Title: DAL4, Allantoin permease, Saccharomyces cerevisiae

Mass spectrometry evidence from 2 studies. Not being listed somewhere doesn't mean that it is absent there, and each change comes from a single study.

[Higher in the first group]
• nitrogen limitation (C/N 30) vs carbon limitation — Saccharomyces cerevisiae chemostat cultures at dilution rate 0.2 per hour — 40× (n=2)
• nitrogen limitation (C/N 50) vs carbon limitation — Saccharomyces cerevisiae chemostat cultures at dilution rate 0.2 per hour — 35× (n=2)
• nitrogen limitation (C/N 115) vs carbon limitation — Saccharomyces cerevisiae chemostat cultures at dilution rate 0.2 per hour — 32× (n=2)

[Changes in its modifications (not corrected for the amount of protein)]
• S11 phosphorylation (Q04895): nitrogen starvation vs exponential growth, wild type — Saccharomyces cerevisiae wild-type cells grown in synthetic dextrose complete medium — 4.3× higher (n=6)